== Small ribosomal subunit protein eS17 (rps17) in Danio rerio ==

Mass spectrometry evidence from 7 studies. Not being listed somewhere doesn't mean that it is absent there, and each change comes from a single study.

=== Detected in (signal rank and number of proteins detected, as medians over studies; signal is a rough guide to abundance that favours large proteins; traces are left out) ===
larval trunk  #280 of 6800 (1 study)
embryo  #340 of 3800 (1 study)
endothelial cells  #400 of 2000 (1 study)
atrium  #940 of 5300 (1 study)
PAC2 cells  #1100 of 6400 (1 study)
ventricle  #1000 of 5000 (1 study)
liver  #1300 of 5200 (1 study)
larva  #830 of 1300 (1 study)